## TG 14:0_30:2

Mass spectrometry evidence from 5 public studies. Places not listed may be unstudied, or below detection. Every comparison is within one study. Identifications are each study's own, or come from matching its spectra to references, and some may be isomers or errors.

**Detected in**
• blood plasma (Homo sapiens)	3 studies
• liver (Mus musculus)	1 study

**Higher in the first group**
• TLR4 ligand (48 h) vs no ligand, both preloaded with acetylated LDL — bone marrow-derived macrophages from male C57BL/6J mice — quantified only in TLR4 + AcLDL (n=4)

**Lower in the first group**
• chronic 10% CCl4 vs olive oil control — liver of adult male mice — 3.3x (n=6)